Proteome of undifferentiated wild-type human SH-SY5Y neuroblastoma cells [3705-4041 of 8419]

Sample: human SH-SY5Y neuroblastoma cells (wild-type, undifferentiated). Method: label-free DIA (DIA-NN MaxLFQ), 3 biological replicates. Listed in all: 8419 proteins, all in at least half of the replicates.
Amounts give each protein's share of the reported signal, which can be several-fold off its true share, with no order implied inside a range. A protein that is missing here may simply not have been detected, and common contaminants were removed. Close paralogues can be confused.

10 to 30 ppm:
• ABHD11, sn-1-specific diacylglycerol lipase ABHD11 [Q8NFV4]
• ABHD16A, Phosphatidylserine lipase ABHD16A [O95870]
• ABT1, Activator of basal transcription 1 [Q9ULW3]
• ACOT1, Acyl-coenzyme A thioesterase 1 [Q86TX2]
• ACSL1, Long-chain-fatty-acid--CoA ligase 1 [P33121]
• ACTR8, Actin-related protein 8 [Q9H981]
• ACYP1, Acylphosphatase-1 [P07311]
• ADAM17, Disintegrin and metalloproteinase domain-containing protein 17 [P78536]
• AGA, N(4)-(beta-N-acetylglucosaminyl)-L-asparaginase [P20933]
• AGPAT2, 1-acyl-sn-glycerol-3-phosphate acyltransferase beta [O15120]
• AHCYL2, Adenosylhomocysteinase 3 [Q96HN2]
• AKAP8L, A-kinase anchor protein 8-like [Q9ULX6]
• ALG5, Dolichyl-phosphate beta-glucosyltransferase [Q9Y673]
• ANAPC1, Anaphase-promoting complex subunit 1 [Q9H1A4]
• ANKMY2, Ankyrin repeat and MYND domain-containing protein 2 [Q8IV38]
• ANKRD28, Serine/threonine-protein phosphatase 6 regulatory ankyrin repeat subunit A [O15084]
• ANKRD50, Ankyrin repeat domain-containing protein 50 [Q9ULJ7]
• APBA1, Amyloid-beta A4 precursor protein-binding family A member 1 [Q02410]
• ARHGEF10, Rho guanine nucleotide exchange factor 10 [O15013]
• ARHGEF17, Rho guanine nucleotide exchange factor 17 [Q96PE2]
• ARID1B, AT-rich interactive domain-containing protein 1B [Q8NFD5]
• ARID2, AT-rich interactive domain-containing protein 2 [Q68CP9]
• ARMCX2, Armadillo repeat-containing X-linked protein 2 [Q7L311]
• ARRB1, Beta-arrestin-1 [P49407]
• ASCC1, Activating signal cointegrator 1 complex subunit 1 [Q8N9N2]
• ASL, Argininosuccinate lyase [P04424]
• ATAT1, Alpha-tubulin N-acetyltransferase 1 [Q5SQI0]
• ATPAF2, ATP synthase mitochondrial F1 complex assembly factor 2 [Q8N5M1]
• AVEN, Cell death regulator Aven [Q9NQS1]
• BAK1, Bcl-2 homologous antagonist/killer [Q16611]
• BET1L, BET1-like protein [Q9NYM9]
• BLVRB, Flavin reductase (NADPH) [P30043]
• BOD1L1, Biorientation of chromosomes in cell division protein 1-like 1 [Q8NFC6]
• BRD3, Bromodomain-containing protein 3 [Q15059]
• BRD4, Bromodomain-containing protein 4 [O60885]
• C5orf22, UPF0489 protein C5orf22 [Q49AR2]
• C7orf25, UPF0415 protein C7orf25 [Q9BPX7]
• CAMSAP1, Calmodulin-regulated spectrin-associated protein 1 [Q5T5Y3]
• CAMSAP2, Calmodulin-regulated spectrin-associated protein 2 [Q08AD1]
• CARS2, Probable cysteine--tRNA ligase, mitochondrial [Q9HA77]
• CASP8, Caspase-8 [Q14790]
• CCDC137, Coiled-coil domain-containing protein 137 [Q6PK04]
• CCNK, Cyclin-K [O75909]
• CCNYL1, Cyclin-Y-like protein 1 [Q8N7R7]
• CDC42EP1, Cdc42 effector protein 1 [Q00587]
• CDC42EP4, Cdc42 effector protein 4 [Q9H3Q1]
• CDCA8, Borealin [Q53HL2]
• CDH11, Cadherin-11 [P55287]
• CDK19, Cyclin-dependent kinase 19 [Q9BWU1]
• CENPB, Major centromere autoantigen B [P07199]
• CEP131, Centrosomal protein of 131 kDa [Q9UPN4]
• CEP43, Centrosomal protein 43 [O95684]
• CEP55, Centrosomal protein of 55 kDa [Q53EZ4]
• CHLSN, Protein cholesin [Q9BRJ6]
• CHML, Rab proteins geranylgeranyltransferase component A 2 [P26374]
• CHPF2, Chondroitin sulfate glucuronyltransferase [Q9P2E5]
• CIT, Citron Rho-interacting kinase [O14578]
• CLSPN, Claspin [Q9HAW4]
• CMAS, N-acylneuraminate cytidylyltransferase [Q8NFW8]
• CNOT10, CCR4-NOT transcription complex subunit 10 [Q9H9A5]
• CNPY2, Protein canopy homolog 2 [Q9Y2B0]
• COG3, Conserved oligomeric Golgi complex subunit 3 [Q96JB2]
• COMMD4, COMM domain-containing protein 4 [Q9H0A8]
• CPSF4, Cleavage and polyadenylation specificity factor subunit 4 [O95639]
• CRIPT, Cysteine-rich PDZ-binding protein [Q9P021]
• CRLF3, Cytokine receptor-like factor 3 [Q8IUI8]
• CSNK1D, Casein kinase I isoform delta [P48730]
• CTCF, Transcriptional repressor CTCF [P49711]
• CWC27, Spliceosome-associated protein CWC27 homolog [Q6UX04]
• CXorf38, Uncharacterized protein CXorf38 [Q8TB03]
• CYB5B, Cytochrome b5 type B [O43169]
• DAB2IP, Disabled homolog 2-interacting protein [Q5VWQ8]
• DAGLB, Diacylglycerol lipase-beta [Q8NCG7]
• DCLK2, Serine/threonine-protein kinase DCLK2 [Q8N568]
• DCTN6, Dynactin subunit 6 [O00399]
• DDI2, Protein DDI1 homolog 2 [Q5TDH0]
• DHX37, Probable ATP-dependent RNA helicase DHX37 [Q8IY37]
• DIP2B, Disco-interacting protein 2 homolog B [Q9P265]
• DPH5, Diphthine methyl ester synthase [Q9H2P9]
• DSCC1, Sister chromatid cohesion protein DCC1 [Q9BVC3]
• DUS3L, tRNA-dihydrouridine(47) synthase [NAD(P)(+)]-like [Q96G46]
• EAPP, E2F-associated phosphoprotein [Q56P03]
• ECSIT, Evolutionarily conserved signaling intermediate in Toll pathway, mitochondrial [Q9BQ95]
• EEFSEC, Selenocysteine-specific elongation factor [P57772]
• EHBP1, EH domain-binding protein 1 [Q8NDI1]
• EIF2AK3, Eukaryotic translation initiation factor 2-alpha kinase 3 [Q9NZJ5]
• EIF4E2, Eukaryotic translation initiation factor 4E type 2 [O60573]
• ELOVL5, Very long chain fatty acid elongase 5 [Q9NYP7]
• ELP3, Elongator complex protein 3 [Q9H9T3]
• EMC3, ER membrane protein complex subunit 3 [Q9P0I2]
• EPS15L1, Epidermal growth factor receptor substrate 15-like 1 [Q9UBC2]
• ERCC2, General transcription and DNA repair factor IIH helicase subunit XPD [P18074]
• ERMP1, Endoplasmic reticulum metallopeptidase 1 [Q7Z2K6]
• EVI5, Ecotropic viral integration site 5 protein homolog [O60447]
• EXOC6B, Exocyst complex component 6B [Q9Y2D4]
• FAM120C, Constitutive coactivator of PPAR-gamma-like protein 2 [Q9NX05]
• FAS, Tumor necrosis factor receptor superfamily member 6 [P25445]
• FBXO7, F-box only protein 7 [Q9Y3I1]
• FIBP, Acidic fibroblast growth factor intracellular-binding protein [O43427]
• FMN2, Formin-2 [Q9NZ56]
• FOXK2, Forkhead box protein K2 [Q01167]
• FRMD6, FERM domain-containing protein 6 [Q96NE9]
• FYTTD1, UAP56-interacting factor [Q96QD9]
• FZD1, Frizzled-1 [Q9UP38]
• GBP2, Guanylate-binding protein 2 [P32456]
• GCLC, Glutamate--cysteine ligase catalytic subunit [P48506]
• GDE1, Glycerophosphodiester phosphodiesterase 1 [Q9NZC3]
• GET4, Golgi to ER traffic protein 4 homolog [Q7L5D6]
• GFM2, Ribosome-releasing factor 2, mitochondrial [Q969S9]
• GGA2, ADP-ribosylation factor-binding protein GGA2 [Q9UJY4]
• GGCX, Vitamin K-dependent gamma-carboxylase [P38435]
• GINS4, DNA replication complex GINS protein SLD5 [Q9BRT9]
• GIT2, ARF GTPase-activating protein GIT2 [Q14161]
• GMNN, Geminin [O75496]
• GNL3L, Guanine nucleotide-binding protein-like 3-like protein [Q9NVN8]
• GNPAT, Dihydroxyacetone phosphate acyltransferase [O15228]
• GOLGA3, Golgin subfamily A member 3 [Q08378]
• GOLM1, Golgi membrane protein 1 [Q8NBJ4]
• GOLPH3L, Golgi phosphoprotein 3-like [Q9H4A5]
• GOSR1, Golgi SNAP receptor complex member 1 [O95249]
• GPN3, GPN-loop GTPase 3 [Q9UHW5]
• GPRIN1, G protein-regulated inducer of neurite outgrowth 1 [Q7Z2K8]
• GPSM1, G-protein-signaling modulator 1 [Q86YR5]
• GPT2, Alanine aminotransferase 2 [Q8TD30]
• GRK2, Beta-adrenergic receptor kinase 1 [P25098]
• GSTA4, Glutathione S-transferase A4 [O15217]
• GSTM2, Glutathione S-transferase Mu 2 [P28161]
• GTF2A1, Transcription initiation factor IIA subunit 1 [P52655]
• GTF2E1, General transcription factor IIE subunit 1 [P29083]
• GTF2H1, General transcription factor IIH subunit 1 [P32780]
• GTPBP10, GTP-binding protein 10 [A4D1E9]
• H1-0, Histone H1.0 [P07305]
• H3-7, Histone H3-7 [Q5TEC6]
• HAUS1, HAUS augmin-like complex subunit 1 [Q96CS2]
• HAUS5, HAUS augmin-like complex subunit 5 [O94927]
• HDAC7, Histone deacetylase 7 [Q8WUI4]
• HJURP, Holliday junction recognition protein [Q8NCD3]
• HTRA1, Serine protease HTRA1 [Q92743]
• IFIT5, Interferon-induced protein with tetratricopeptide repeats 5 [Q13325]
• IKBKB, Inhibitor of nuclear factor kappa-B kinase subunit beta [O14920]
• INCENP, Inner centromere protein [Q9NQS7]
• INO80B, INO80 complex subunit B [Q9C086]
• ITM2C, Integral membrane protein 2C [Q9NQX7]
• ITPRIP, Inositol 1,4,5-trisphosphate receptor-interacting protein [Q8IWB1]
• JUP, Junction plakoglobin [P14923]
• KAT8, Histone acetyltransferase KAT8 [Q9H7Z6]
• KDM2A, Lysine-specific demethylase 2A [Q9Y2K7]
• KHDRBS3, KH domain-containing, RNA-binding, signal transduction-associated protein 3 [O75525]
• KHK, Ketohexokinase [P50053]
• KRAS, GTPase KRas [P01116]
• KRT8, Keratin, type II cytoskeletal 8 [P05787]
• LAMTOR5, Ragulator complex protein LAMTOR5 [O43504]
• LDLR, Low-density lipoprotein receptor [P01130]
• LEMD3, Inner nuclear membrane protein Man1 [Q9Y2U8]
• LGALS3, Galectin-3 [P17931]
• LPCAT3, Lysophospholipid acyltransferase 5 [Q6P1A2]
• LRIF1, Ligand-dependent nuclear receptor-interacting factor 1 [Q5T3J3]
• LRRC57, Leucine-rich repeat-containing protein 57 [Q8N9N7]
• LRSAM1, E3 ubiquitin-protein ligase LRSAM1 [Q6UWE0]
• MAEA, E3 ubiquitin-protein transferase MAEA [Q7L5Y9]
• MAP3K1, Mitogen-activated protein kinase kinase kinase 1 [Q13233]
• MAP4K3, Mitogen-activated protein kinase kinase kinase kinase 3 [Q8IVH8]
• MED17, Mediator of RNA polymerase II transcription subunit 17 [Q9NVC6]
• MED6, Mediator of RNA polymerase II transcription subunit 6 [O75586]
• METTL9, Protein-L-histidine N-pros-methyltransferase [Q9H1A3]
• MFN2, Mitofusin-2 [O95140]
• MGME1, Mitochondrial genome maintenance exonuclease 1 [Q9BQP7]
• MIOS, GATOR2 complex protein MIOS [Q9NXC5]
• MIX23, Protein MIX23 [Q4VC31]
• MKRN2, E3 ubiquitin-protein ligase makorin-2 [Q9H000]
• MOB2, MOB kinase activator 2 [Q70IA6]
• MON2, Protein MON2 homolog [Q7Z3U7]
• MORF4L1, Mortality factor 4-like protein 1 [Q9UBU8]
• MPHOSPH8, M-phase phosphoprotein 8 [Q99549]
• MRPL50, Large ribosomal subunit protein mL50 [Q8N5N7]
• MRTFB, Myocardin-related transcription factor B [Q9ULH7]
• MSI2, RNA-binding protein Musashi homolog 2 [Q96DH6]
• MT-ATP8, ATP synthase F(0) complex subunit 8 [P03928]
• MTX2, Metaxin-2 [O75431]
• MUS81, Structure-specific endonuclease subunit MUS81 [Q96NY9]
• MYCBP2, E3 ubiquitin-protein ligase MYCBP2 [O75592]
• MYCT1, Myc target protein 1 [Q8N699]
• MYO1E, Unconventional myosin-Ie [Q12965]
• NAA30, N-alpha-acetyltransferase 30 [Q147X3]
• NAB2, NGFI-A-binding protein 2 [Q15742]
• NADK2, NAD kinase 2, mitochondrial [Q4G0N4]
• NAV1, Neuron navigator 1 [Q8NEY1]
• NBAS, NBAS subunit of NRZ tethering complex [A2RRP1]
• NCK2, Cytoplasmic protein NCK2 [O43639]
• NCOA6, Nuclear receptor coactivator 6 [Q14686]
• NDE1, Nuclear distribution protein nudE homolog 1 [Q9NXR1]
• NDUFA12, NADH dehydrogenase [ubiquinone] 1 alpha subcomplex subunit 12 [Q9UI09]
• NELFCD, Negative elongation factor C/D [Q8IXH7]
• NF1, Neurofibromin [P21359]
• NF2, Merlin [P35240]
• NFATC2IP, NFATC2-interacting protein [Q8NCF5]
• NOA1, Nitric oxide-associated protein 1 [Q8NC60]
• NOPCHAP1, NOP protein chaperone 1 [Q8N5I9]
• NOTCH2, Neurogenic locus notch homolog protein 2 [Q04721]
• NSMCE3, Non-structural maintenance of chromosomes element 3 homolog [Q96MG7]
• OCLN, Occludin [Q16625]
• ORC6, Origin recognition complex subunit 6 [Q9Y5N6]
• OSTM1, Osteopetrosis-associated transmembrane protein 1 [Q86WC4]
• OTUD6B, Deubiquitinase OTUD6B [Q8N6M0]
• PACSIN3, Protein kinase C and casein kinase substrate in neurons protein 3 [Q9UKS6]
• PARP16, Protein mono-ADP-ribosyltransferase PARP16 [Q8N5Y8]
• PAXX, Protein PAXX [Q9BUH6]
• PCCA, Propionyl-CoA carboxylase alpha chain, mitochondrial [P05165]
• PCCB, Propionyl-CoA carboxylase beta chain, mitochondrial [P05166]
• PCM1, Pericentriolar material 1 protein [Q15154]
• PDCL, Phosducin-like protein [Q13371]
• PFDN5, Prefoldin subunit 5 [Q99471]
• PIGU, GPI-anchor transamidase component PIGU [Q9H490]
• PLCB1, 1-phosphatidylinositol 4,5-bisphosphate phosphodiesterase beta-1 [Q9NQ66]
• PLXNA1, Plexin-A1 [Q9UIW2]
• PLXNA2, Plexin-A2 [O75051]
• POLD2, DNA polymerase delta subunit 2 [P49005]
• POLR2K, DNA-directed RNA polymerases I, II, and III subunit RPABC4 [P53803]
• POLRMT, DNA-directed RNA polymerase, mitochondrial [O00411]
• POP1, Ribonucleases P/MRP protein subunit POP1 [Q99575]
• PPP3CB, Serine/threonine-protein phosphatase 2B catalytic subunit beta isoform [P16298]
• PPP6R2, Serine/threonine-protein phosphatase 6 regulatory subunit 2 [O75170]
• PRKACB, cAMP-dependent protein kinase catalytic subunit beta [P22694]
• PRPSAP1, Phosphoribosyl pyrophosphate synthase-associated protein 1 [Q14558]
• PRTFDC1, Phosphoribosyltransferase domain-containing protein 1 [Q9NRG1]
• PYCR3, Pyrroline-5-carboxylate reductase 3 [Q53H96]
• QPCTL, Glutaminyl-peptide cyclotransferase-like protein [Q9NXS2]
• QPRT, Nicotinate-nucleotide pyrophosphorylase [carboxylating] [Q15274]
• QRSL1, Glutamyl-tRNA(Gln) amidotransferase subunit A, mitochondrial [Q9H0R6]
• RAB11FIP1, Rab11 family-interacting protein 1 [Q6WKZ4]
• RAB24, Ras-related protein Rab-24 [Q969Q5]
• RAB27A, Ras-related protein Rab-27A [P51159]
• RAB6B, Ras-related protein Rab-6B [Q9NRW1]
• RABEP1, Rab GTPase-binding effector protein 1 [Q15276]
• RABEP2, Rab GTPase-binding effector protein 2 [Q9H5N1]
• RABEPK, Rab9 effector protein with kelch motifs [Q7Z6M1]
• RANBP9, Ran-binding protein 9 [Q96S59]
• RAP2A, Ras-related protein Rap-2a [P10114]
• RAP2C, Ras-related protein Rap-2c [Q9Y3L5]
• RAPH1, Ras-associated and pleckstrin homology domains-containing protein 1 [Q70E73]
• RBP1, Retinol-binding protein 1 [P09455]
• RELCH, RAB11-binding protein RELCH [Q9P260]
• RFK, Riboflavin kinase [Q969G6]
• RICTOR, Rapamycin-insensitive companion of mTOR [Q6R327]
• RILPL1, RILP-like protein 1 [Q5EBL4]
• RIOK2, Serine/threonine-protein kinase RIO2 [Q9BVS4]
• RIPOR1, Rho family-interacting cell polarization regulator 1 [Q6ZS17]
• RNF123, E3 ubiquitin-protein ligase RNF123 [Q5XPI4]
• RNGTT, mRNA-capping enzyme [O60942]
• RPIA, Ribose-5-phosphate isomerase [P49247]
• RPL37, Large ribosomal subunit protein eL37 [P61927]
• RPP38, Ribonuclease P protein subunit p38 [P78345]
• RPS6KA4, Ribosomal protein S6 kinase alpha-4 [O75676]
• RPTOR, Regulatory-associated protein of mTOR [Q8N122]
• RSF1, Remodeling and spacing factor 1 [Q96T23]
• RUFY2, RUN and FYVE domain-containing protein 2 [Q8WXA3]
• SAMD1, Sterile alpha motif domain-containing protein 1 [Q6SPF0]
• SARAF, Store-operated calcium entry-associated regulatory factor [Q96BY9]
• SCARF2, Scavenger receptor class F member 2 [Q96GP6]
• SCPEP1, Retinoid-inducible serine carboxypeptidase [Q9HB40]
• SCRN2, Secernin-2 [Q96FV2]
• SEL1L, Protein sel-1 homolog 1 [Q9UBV2]
• SELENOF, Selenoprotein F [O60613]
• SELENON, Selenoprotein N [Q9NZV5]
• SELENOS, Selenoprotein S [Q9BQE4]
• SFT2D3, Vesicle transport protein SFT2C [Q587I9]
• SGTA, Small glutamine-rich tetratricopeptide repeat-containing protein alpha [O43765]
• SIK2, Serine/threonine-protein kinase SIK2 [Q9H0K1]
• SIL1, Nucleotide exchange factor SIL1 [Q9H173]
• SLC12A9, Solute carrier family 12 member 9 [Q9BXP2]
• SLC15A4, Solute carrier family 15 member 4 [Q8N697]
• SLC25A12, Electrogenic aspartate/glutamate antiporter SLC25A12, mitochondrial [O75746]
• SLC33A1, Acetyl-coenzyme A transporter 1 [O00400]
• SLC35A2, UDP-galactose translocator [P78381]
• SLC35F6, Solute carrier family 35 member F6 [Q8N357]
• SLC39A14, Metal cation symporter ZIP14 [Q15043]
• SLC39A7, Zinc transporter SLC39A7 [Q92504]
• SLC7A5, Large neutral amino acids transporter small subunit 1 [Q01650]
• SMAP1, Stromal membrane-associated protein 1 [Q8IYB5]
• SMC5, Structural maintenance of chromosomes protein 5 [Q8IY18]
• SMC6, Structural maintenance of chromosomes protein 6 [Q96SB8]
• SMG8, Nonsense-mediated mRNA decay factor SMG8 [Q8ND04]
• SPATA20, Spermatogenesis-associated protein 20 [Q8TB22]
• SPRYD7, SPRY domain-containing protein 7 [Q5W111]
• STX16, Syntaxin-16 [O14662]
• STX5, Syntaxin-5 [Q13190]
• SUPV3L1, ATP-dependent RNA helicase SUPV3L1, mitochondrial [Q8IYB8]
• SYNE3, Nesprin-3 [Q6ZMZ3]
• SYVN1, E3 ubiquitin-protein ligase synoviolin [Q86TM6]
• TAF9, Transcription initiation factor TFIID subunit 9 [Q16594]
• TARBP2, RISC-loading complex subunit TARBP2 [Q15633]
• TFCP2, Alpha-globin transcription factor CP2 [Q12800]
• TFDP1, Transcription factor Dp-1 [Q14186]
• THNSL1, Threonine synthase-like 1 [Q8IYQ7]
• TK2, Thymidine kinase 2, mitochondrial [O00142]
• TLK2, Serine/threonine-protein kinase tousled-like 2 [Q86UE8]
• TMA16, Translation machinery-associated protein 16 [Q96EY4]
• TMED3, Transmembrane emp24 domain-containing protein 3 [Q9Y3Q3]
• TMEM104, Transmembrane protein 104 [Q8NE00]
• TMEM119, Transmembrane protein 119 [Q4V9L6]
• TMEM120A, Transmembrane protein 120A [Q9BXJ8]
• TMEM135, Transmembrane protein 135 [Q86UB9]
• TMSB10, Thymosin beta-10 [P63313]
• TNS1, Tensin-1 [Q9HBL0]
• TOX, Thymocyte selection-associated high mobility group box protein TOX [O94900]
• TPRG1L, Tumor protein p63-regulated gene 1-like protein [Q5T0D9]
• TRMT5, tRNA (guanine(37)-N(1))-methyltransferase [Q32P41]
• TSEN34, tRNA-splicing endonuclease subunit Sen34 [Q9BSV6]
• TTI1, TELO2-interacting protein 1 homolog [O43156]
• TTK, Dual specificity protein kinase TTK [P33981]
• UAP1L1, UDP-N-acetylhexosamine pyrophosphorylase-like protein 1 [Q3KQV9]
• UBE2R2, Ubiquitin-conjugating enzyme E2 R2 [Q712K3]
• UQCRB, Cytochrome b-c1 complex subunit 7 [P14927]
• UQCRH, Cytochrome b-c1 complex subunit 6, mitochondrial [P07919]
• URB2, Unhealthy ribosome biogenesis protein 2 homolog [Q14146]
• USE1, Vesicle transport protein USE1 [Q9NZ43]
• USP15, Ubiquitin carboxyl-terminal hydrolase 15 [Q9Y4E8]
• VCPIP1, Deubiquitinating protein VCPIP1 [Q96JH7]
• VPS13A, Intermembrane lipid transfer protein VPS13A [Q96RL7]
• VPS52, Vacuolar protein sorting-associated protein 52 homolog [Q8N1B4]
• VTI1A, Vesicle transport through interaction with t-SNAREs homolog 1A [Q96AJ9]
• WAC, WW domain-containing adapter protein with coiled-coil [Q9BTA9]
• WDR44, WD repeat-containing protein 44 [Q5JSH3]
• WIZ, Protein Wiz [O95785]
• XRCC4, DNA repair protein XRCC4 [Q13426]
• XRN1, 5'-3' exoribonuclease 1 [Q8IZH2]
• XYLT2, Xylosyltransferase 2 [Q9H1B5]
• YJU2, Splicing factor YJU2 [Q9BW85]
• YTHDF1, YTH domain-containing family protein 1 [Q9BYJ9]
• YY1, Transcriptional repressor protein YY1 [P25490]
• ZC2HC1A, Zinc finger C2HC domain-containing protein 1A [Q96GY0]
• ZCRB1, Zinc finger CCHC-type and RNA-binding motif-containing protein 1 [Q8TBF4]
• ZDHHC20, Palmitoyltransferase ZDHHC20 [Q5W0Z9]
• ZFAND1, AN1-type zinc finger protein 1 [Q8TCF1]
• ZFYVE16, Zinc finger FYVE domain-containing protein 16 [Q7Z3T8]
• ZNF687, Zinc finger protein 687 [Q8N1G0]
• ZNFX1, NFX1-type zinc finger-containing protein 1 [Q9P2E3]